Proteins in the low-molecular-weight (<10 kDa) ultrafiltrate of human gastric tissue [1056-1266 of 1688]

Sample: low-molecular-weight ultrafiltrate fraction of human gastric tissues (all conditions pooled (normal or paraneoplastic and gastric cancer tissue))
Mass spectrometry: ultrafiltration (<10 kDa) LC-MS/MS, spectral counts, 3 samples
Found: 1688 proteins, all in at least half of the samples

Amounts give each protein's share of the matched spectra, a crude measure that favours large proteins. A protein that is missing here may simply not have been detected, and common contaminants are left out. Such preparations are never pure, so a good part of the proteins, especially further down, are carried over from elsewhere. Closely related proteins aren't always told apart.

MT-CO2, Cytochrome c oxidase subunit 2: 0.019%, usual location: mitochondrion
CD2AP, CD2-associated protein: 0.019%, usual location: cytoplasm and cytoskeleton
ISG20, Interferon-stimulated gene 20 kDa protein: 0.019%, usual location: nucleus and nucleolus
PFKL, ATP-dependent 6-phosphofructokinase, liver type: 0.019%, usual location: cytoplasm
MOGS, Mannosyl-oligosaccharide glucosidase: 0.019%, usual location: endoplasmic reticulum
RAC2, Ras-related C3 botulinum toxin substrate 2: 0.019%, usual location: cytoplasm
NAXE, NAD(P)H-hydrate epimerase: 0.019%, usual location: mitochondrion and secreted
RAN, GTP-binding nuclear protein Ran: 0.019%, usual location: nucleus and cytoplasm
PPP1CC, Serine/threonine-protein phosphatase PP1-gamma catalytic subunit: 0.019%, usual location: cytoplasm and nucleus
SLC25A11, Mitochondrial 2-oxoglutarate/malate carrier protein: 0.019%, usual location: mitochondrion
KRAS, GTPase KRas: 0.019%, usual location: cell membrane and endomembrane system
SSRP1, FACT complex subunit SSRP1: 0.019%, usual location: nucleus and nucleolus
QDPR, Dihydropteridine reductase: 0.019%
COPS4, COP9 signalosome complex subunit 4: 0.019%, usual location: cytoplasm and nucleus
CLC, Galectin-10: 0.019%, usual location: cytoplasm and cytosol
PRDX3, Thioredoxin-dependent peroxide reductase, mitochondrial: 0.019%, usual location: mitochondrion and cytoplasm
ACAT2, Acetyl-CoA acetyltransferase, cytosolic: 0.019%, usual location: cytoplasm and cytosol
NIT2, Omega-amidase NIT2: 0.019%, usual location: cytoplasm
ADH5, Alcohol dehydrogenase class-3: 0.018%, usual location: cytoplasm
NDUFA8, NADH dehydrogenase [ubiquinone] 1 alpha subcomplex subunit 8: 0.018%, usual location: mitochondrion
PDCD10, Programmed cell death protein 10: 0.018%, usual location: cytoplasm and Golgi
HEBP1, Heme-binding protein 1: 0.018%, usual location: cytoplasm
ANK3, Ankyrin-3: 0.018%, usual location: cytoplasm and cytoskeleton
CISD2, CDGSH iron-sulfur domain-containing protein 2: 0.018%, usual location: endoplasmic reticulum and mitochondrion
CORO1A, Coronin-1A: 0.018%, usual location: cytoplasm and cytoskeleton
ATP1B1, Sodium/potassium-transporting ATPase subunit beta-1: 0.018%, usual location: cell membrane and apical cell membrane
HPCAL1, Hippocalcin-like protein 1: 0.018%, usual location: membrane
CCAR1, Cell division cycle and apoptosis regulator protein 1: 0.018%, usual location: cytoplasm and perinuclear region
SKP1, S-phase kinase-associated protein 1: 0.018%
REEP5, Receptor expression-enhancing protein 5: 0.018%, usual location: endoplasmic reticulum and sarcoplasmic reticulum membrane
REG1A, Lithostathine-1-alpha: 0.018%, usual location: secreted
APOE, Apolipoprotein E: 0.018%, usual location: secreted and extracellular space
IARS1, Isoleucine--tRNA ligase, cytoplasmic: 0.018%, usual location: cytoplasm and cytosol
PRKAA1, 5'-AMP-activated protein kinase catalytic subunit alpha-1: 0.018%, usual location: cytoplasm and nucleus
TPD52, Tumor protein D52: 0.018%
CPQ, Carboxypeptidase Q: 0.018%, usual location: endoplasmic reticulum and Golgi
STARD10, START domain-containing protein 10: 0.018%, usual location: cell projection and cilium
NAP1L4, Nucleosome assembly protein 1-like 4: 0.018%, usual location: nucleus and cytoplasm
GIPC1, PDZ domain-containing protein GIPC1: 0.018%, usual location: cytoplasm and membrane
BZW1, eIF5-mimic protein 2: 0.018%
FDPS, Farnesyl pyrophosphate synthase: 0.018%, usual location: cytoplasm
SAE1, SUMO-activating enzyme subunit 1: 0.018%, usual location: nucleus
DNAJA1, DnaJ homolog subfamily A member 1: 0.018%, usual location: membrane and cytoplasm
HGS, Hepatocyte growth factor-regulated tyrosine kinase substrate: 0.017%, usual location: cytoplasm and early endosome membrane
TESC, Calcineurin B homologous protein 3: 0.017%, usual location: nucleus and cytoplasm
NELFE, Negative elongation factor E: 0.017%, usual location: nucleus and chromosome
COQ9, Ubiquinone biosynthesis protein COQ9, mitochondrial: 0.017%, usual location: mitochondrion
WBP2, WW domain-binding protein 2: 0.017%, usual location: cytoplasm and nucleus
UBE2J1, Ubiquitin-conjugating enzyme E2 J1: 0.017%, usual location: endoplasmic reticulum
RAB27A, Ras-related protein Rab-27A: 0.017%, usual location: membrane and melanosome
STXBP3, Syntaxin-binding protein 3: 0.017%, usual location: cytoplasm and cytosol
CACYBP, Calcyclin-binding protein: 0.017%, usual location: nucleus and cytoplasm
CTSC, Dipeptidyl peptidase 1: 0.017%, usual location: lysosome
RRAS, Ras-related protein R-Ras: 0.017%, usual location: cell membrane
AUH, Methylglutaconyl-CoA hydratase, mitochondrial: 0.017%, usual location: mitochondrion
SNRPA1, U2 small nuclear ribonucleoprotein A': 0.017%, usual location: nucleus
GET3, ATPase GET3: 0.017%, usual location: cytoplasm and endoplasmic reticulum
AFM, Afamin: 0.017%, usual location: secreted
PBLD, Phenazine biosynthesis-like domain-containing protein: 0.017%
HLA-C, HLA class I histocompatibility antigen, C alpha chain: 0.017%, usual location: cell membrane and endoplasmic reticulum
SDF2L1, Stromal cell-derived factor 2-like protein 1: 0.017%, usual location: endoplasmic reticulum
COBLL1, Cordon-bleu protein-like 1: 0.017%
RNASE2, Non-secretory ribonuclease: 0.017%, usual location: lysosome and cytoplasmic granule
CBLIF, Cobalamin binding intrinsic factor: 0.017%, usual location: secreted
FLII, Protein flightless-1 homolog: 0.017%, usual location: nucleus and cytoplasm
EIF1B, Eukaryotic translation initiation factor 1b: 0.017%
LIN7C, Protein lin-7 homolog C: 0.017%, usual location: cell membrane and basolateral cell membrane
SRPRB, Signal recognition particle receptor subunit beta: 0.017%, usual location: endoplasmic reticulum
MYL12A, Myosin regulatory light chain 12A: 0.017%
SYK, Tyrosine-protein kinase SYK: 0.017%, usual location: cell membrane and cytoplasm
CTSS, Cathepsin S: 0.017%, usual location: lysosome and secreted
APCS, Serum amyloid P-component: 0.017%, usual location: secreted
GBP1, Guanylate-binding protein 1: 0.017%, usual location: cytoplasmic vesicle membrane and Golgi
ME3, NADP-dependent malic enzyme, mitochondrial: 0.017%, usual location: mitochondrion
FNTA, Protein farnesyltransferase/geranylgeranyltransferase type-1 subunit alpha: 0.017%
COPE, Coatomer subunit epsilon: 0.017%, usual location: cytoplasm and Golgi
VPS26A, Vacuolar protein sorting-associated protein 26A: 0.017%, usual location: cytoplasm and endosome membrane
H1-10, Histone H1.10: 0.017%, usual location: nucleus and chromosome
CSK, Tyrosine-protein kinase CSK: 0.017%, usual location: cytoplasm and cell membrane
ALDH5A1, Succinate-semialdehyde dehydrogenase, mitochondrial: 0.017%, usual location: mitochondrion
GLB1, Beta-galactosidase: 0.017%, usual location: lysosome and cytoplasm
CYRIB, CYFIP-related Rac1 interactor B: 0.016%, usual location: membrane and mitochondrion
RPS11, Small ribosomal subunit protein uS17: 0.016%, usual location: cytoplasm and nucleus
STK26, Serine/threonine-protein kinase 26: 0.016%, usual location: cytoplasm and Golgi
AZU1, Azurocidin: 0.016%, usual location: cytoplasmic granule membrane
NDUFS4, NADH dehydrogenase [ubiquinone] iron-sulfur protein 4, mitochondrial: 0.016%, usual location: mitochondrion
PRTN3, Myeloblastin: 0.016%, usual location: cytoplasmic granule and secreted
XRN2, 5'-3' exoribonuclease 2: 0.016%, usual location: nucleus and nucleolus
RBM12, RNA-binding protein 12: 0.016%, usual location: nucleus
RPS25, Small ribosomal subunit protein eS25: 0.016%, usual location: cytoplasm
UBE2K, Ubiquitin-conjugating enzyme E2 K: 0.016%, usual location: cytoplasm
MYO6, Unconventional myosin-VI: 0.016%, usual location: Golgi and nucleus
SNX6, Sorting nexin-6: 0.016%, usual location: early endosome and early endosome membrane
NIBAN2, Protein Niban 2: 0.016%, usual location: cytoplasm and cytosol
GRPEL1, GrpE protein homolog 1, mitochondrial: 0.016%, usual location: mitochondrion
GNAS, Guanine nucleotide-binding protein G(s) subunit alpha isoforms short: 0.016%, usual location: cell membrane
ACOT13, Acyl-coenzyme A thioesterase 13: 0.016%, usual location: cytoplasm and cytosol
PCYT2, Ethanolamine-phosphate cytidylyltransferase: 0.016%
TARDBP, TAR DNA-binding protein 43: 0.016%, usual location: nucleus and cytoplasm
SULT1C2, Sulfotransferase 1C2: 0.016%, usual location: cytoplasm and lysosome
GRB2, Growth factor receptor-bound protein 2: 0.016%, usual location: nucleus and cytoplasm
CAND1, Cullin-associated NEDD8-dissociated protein 1: 0.016%, usual location: cytoplasm and nucleus
VAT1, Synaptic vesicle membrane protein VAT-1 homolog: 0.016%, usual location: cytoplasm and mitochondrion
AP2A1, AP-2 complex subunit alpha-1: 0.016%, usual location: cell membrane and membrane
CD74, HLA class II histocompatibility antigen gamma chain: 0.016%, usual location: cell membrane and endoplasmic reticulum
NAP1L1, Nucleosome assembly protein 1-like 1: 0.016%, usual location: nucleus and melanosome
CNP, 2',3'-cyclic-nucleotide 3'-phosphodiesterase: 0.016%, usual location: membrane and melanosome
ASS1, Argininosuccinate synthase: 0.016%, usual location: cytoplasm and cytosol
EIF5B, Eukaryotic translation initiation factor 5B: 0.016%, usual location: cytoplasm
SERPINF1, Pigment epithelium-derived factor: 0.016%, usual location: secreted and melanosome
GMPS, GMP synthase [glutamine-hydrolyzing]: 0.016%, usual location: cytoplasm and cytosol
PIP4K2C, Phosphatidylinositol 5-phosphate 4-kinase type-2 gamma: 0.016%, usual location: endoplasmic reticulum and cytoplasm
TRIM28, Transcription intermediary factor 1-beta: 0.016%, usual location: nucleus
RALY, RNA-binding protein Raly: 0.016%, usual location: nucleus
MAP1B, Microtubule-associated protein 1B: 0.015%, usual location: cytoplasm and cytoskeleton
TSN, Translin: 0.015%, usual location: cytoplasm and nucleus
GNA13, Guanine nucleotide-binding protein subunit alpha-13: 0.015%, usual location: cell membrane and melanosome
PPIL3, Peptidyl-prolyl cis-trans isomerase-like 3: 0.015%
ANKRD22, Ankyrin repeat domain-containing protein 22: 0.015%
UBTF, Nucleolar transcription factor 1: 0.015%, usual location: nucleus and nucleolus
PRKACA, cAMP-dependent protein kinase catalytic subunit alpha: 0.015%, usual location: cytoplasm and cell membrane
SSR1, Translocon-associated protein subunit alpha: 0.015%, usual location: endoplasmic reticulum
EEF1E1, Eukaryotic translation elongation factor 1 epsilon-1: 0.015%, usual location: cytoplasm and cytosol
LRG1, Leucine-rich alpha-2-glycoprotein: 0.015%, usual location: secreted
NT5C, 5'(3')-deoxyribonucleotidase, cytosolic type: 0.015%, usual location: cytoplasm
DTYMK, Thymidylate kinase: 0.015%
RPL30, Large ribosomal subunit protein eL30: 0.015%, usual location: cytoplasm
ADAR, Double-stranded RNA-specific adenosine deaminase: 0.015%, usual location: cytoplasm and nucleus
SLC25A13, Electrogenic aspartate/glutamate antiporter SLC25A13, mitochondrial: 0.015%, usual location: mitochondrion
PSMD6, 26S proteasome non-ATPase regulatory subunit 6: 0.015%
DCTD, Deoxycytidylate deaminase: 0.015%
RNASET2, Ribonuclease T2: 0.015%, usual location: secreted and lysosome
IFI16, Gamma-interferon-inducible protein 16: 0.015%, usual location: nucleus and cytoplasm
TOMM70, Mitochondrial import receptor subunit TOM70: 0.015%, usual location: mitochondrion
DARS1, Aspartate--tRNA ligase, cytoplasmic: 0.015%, usual location: cytoplasm and cytosol
FEN1, Flap endonuclease 1: 0.015%, usual location: nucleus and nucleolus
STAU1, Double-stranded RNA-binding protein Staufen homolog 1: 0.015%, usual location: cytoplasm and rough endoplasmic reticulum
ELOC, Elongin-C: 0.015%, usual location: nucleus
NHERF2, Na(+)/H(+) exchange regulatory cofactor NHE-RF2: 0.015%, usual location: endomembrane system and nucleus
CASK, Peripheral plasma membrane protein CASK: 0.015%, usual location: nucleus and cytoplasm
PDXDC1, Pyridoxal-dependent decarboxylase domain-containing protein 1: 0.015%
RMDN1, Regulator of microtubule dynamics protein 1: 0.015%, usual location: cytoplasm and cytoskeleton
TIGAR, Fructose-2,6-bisphosphatase TIGAR: 0.015%, usual location: cytoplasm and nucleus
ATP5F1D, ATP synthase F(1) complex subunit delta, mitochondrial: 0.015%, usual location: mitochondrion
REXO2, Oligoribonuclease, mitochondrial: 0.015%, usual location: mitochondrion and cytoplasm
RPS27, Small ribosomal subunit protein eS27: 0.015%, usual location: cytoplasm and nucleus
GNPNAT1, Glucosamine 6-phosphate N-acetyltransferase: 0.015%, usual location: Golgi and endosome membrane
MYH10, Myosin-10: 0.015%, usual location: cell projection and lamellipodium
ALDOC, Fructose-bisphosphate aldolase C: 0.015%
DDX39B, Spliceosome RNA helicase DDX39B: 0.015%, usual location: nucleus and cytoplasm
WDR37, WD repeat-containing protein 37: 0.015%, usual location: cytoplasm and nucleus
EFTUD2, 116 kDa U5 small nuclear ribonucleoprotein component: 0.015%, usual location: nucleus
ALAD, Delta-aminolevulinic acid dehydratase: 0.015%, usual location: cytoplasm and cytosol
HDHD5, Haloacid dehalogenase-like hydrolase domain-containing 5: 0.015%
TOLLIP, Toll-interacting protein: 0.015%, usual location: cytoplasm and endosome
FAHD1, Oxaloacetate tautomerase FAHD1, mitochondrial: 0.015%, usual location: mitochondrion and cytoplasm
LYPLAL1, Lysophospholipase-like protein 1: 0.015%, usual location: cytoplasm and cytosol
EIF5, Eukaryotic translation initiation factor 5: 0.015%, usual location: cytoplasm
PSMB8, Proteasome subunit beta type-8: 0.015%, usual location: cytoplasm and nucleus
PLBD1, Phospholipase B-like 1: 0.015%, usual location: lysosome
PYCR1, Pyrroline-5-carboxylate reductase 1, mitochondrial: 0.015%, usual location: mitochondrion
PTPA, Serine/threonine-protein phosphatase 2A activator: 0.015%, usual location: cytoplasm and nucleus
FCGBP, IgGFc-binding protein: 0.015%, usual location: secreted
HMGCL, Hydroxymethylglutaryl-CoA lyase, mitochondrial: 0.015%, usual location: mitochondrion and peroxisome
PSMA5, Proteasome subunit alpha type-5: 0.015%, usual location: cytoplasm and nucleus
PMVK, Phosphomevalonate kinase: 0.014%, usual location: cytoplasm and cytosol
EIF3G, Eukaryotic translation initiation factor 3 subunit G: 0.014%, usual location: cytoplasm and nucleus
RBP1, Retinol-binding protein 1: 0.014%, usual location: cytoplasm and lipid droplet
ACYP2, Acylphosphatase-2: 0.014%
PRKCD, Protein kinase C delta type: 0.014%, usual location: cytoplasm and perinuclear region
TRIM25, E3 ubiquitin/ISG15 ligase TRIM25: 0.014%, usual location: cytoplasm and stress granule
UBE2M, NEDD8-conjugating enzyme Ubc12: 0.014%
SERPINA4, Kallistatin: 0.014%, usual location: secreted
ABRACL, Costars family protein ABRACL: 0.014%
HIP1R, Huntingtin-interacting protein 1-related protein: 0.014%, usual location: cytoplasm and perinuclear region
ERO1B, ERO1-like protein beta: 0.014%, usual location: endoplasmic reticulum
SNU13, NHP2-like protein 1: 0.014%, usual location: nucleus and nucleolus
SRSF10, Serine/arginine-rich splicing factor 10: 0.014%, usual location: nucleus and cytoplasm
ACSF2, Medium-chain acyl-CoA ligase ACSF2, mitochondrial: 0.014%, usual location: mitochondrion
CAVIN3, Caveolae-associated protein 3: 0.014%, usual location: cytoplasm and membrane
ATP5MK, ATP synthase F(0) complex subunit k, mitochondrial: 0.014%, usual location: mitochondrion
NPC2, NPC intracellular cholesterol transporter 2: 0.014%, usual location: secreted and endoplasmic reticulum
TXN2, Thioredoxin, mitochondrial: 0.014%, usual location: mitochondrion
CAV1, Caveolin-1: 0.014%, usual location: Golgi and cell membrane
APOL2, Apolipoprotein L2: 0.014%, usual location: cytoplasm
PPT1, Palmitoyl-protein thioesterase 1: 0.014%, usual location: lysosome and secreted
RNH1, Ribonuclease inhibitor: 0.014%, usual location: cytoplasm and nucleus
NIPSNAP2, Protein NipSnap homolog 2: 0.014%, usual location: mitochondrion
IDH3B, Isocitrate dehydrogenase [NAD] subunit beta, mitochondrial: 0.014%, usual location: mitochondrion
OGN, Mimecan: 0.014%, usual location: secreted and extracellular space
PDK1, [Pyruvate dehydrogenase (acetyl-transferring)] kinase isozyme 1, mitochondrial: 0.014%, usual location: mitochondrion
MLEC, Malectin: 0.014%, usual location: endoplasmic reticulum
USP15, Ubiquitin carboxyl-terminal hydrolase 15: 0.014%, usual location: cytoplasm and nucleus
THUMPD1, THUMP domain-containing protein 1: 0.014%
EWSR1, RNA-binding protein EWS: 0.014%, usual location: nucleus and cytoplasm
FAM98B, Protein FAM98B: 0.014%, usual location: nucleus and cytoplasm
CISD1, CDGSH iron-sulfur domain-containing protein 1: 0.014%, usual location: mitochondrion
GALK1, Galactokinase: 0.014%
NASP, Nuclear autoantigenic sperm protein: 0.014%, usual location: cytoplasm and nucleus
GMFG, Glia maturation factor gamma: 0.014%
MAPK3, Mitogen-activated protein kinase 3: 0.014%, usual location: cytoplasm and nucleus
DDAH2, Putative hydrolase DDAH2: 0.014%, usual location: cytoplasm and mitochondrion
PRPSAP1, Phosphoribosyl pyrophosphate synthase-associated protein 1: 0.014%
ADH1C, Alcohol dehydrogenase 1C: 0.014%, usual location: cytoplasm
UBA6, Ubiquitin-like modifier-activating enzyme 6: 0.014%
GOLM1, Golgi membrane protein 1: 0.014%, usual location: Golgi
DUT, Deoxyuridine 5'-triphosphate nucleotidohydrolase, mitochondrial: 0.014%, usual location: nucleus and mitochondrion
LYPLA1, Acyl-protein thioesterase 1: 0.014%, usual location: cytoplasm and cell membrane
RBM8A, RNA-binding protein 8A: 0.014%, usual location: nucleus and cytoplasm
TMED4, Transmembrane emp24 domain-containing protein 4: 0.014%, usual location: endoplasmic reticulum
NIPSNAP1, Protein NipSnap homolog 1: 0.014%, usual location: mitochondrion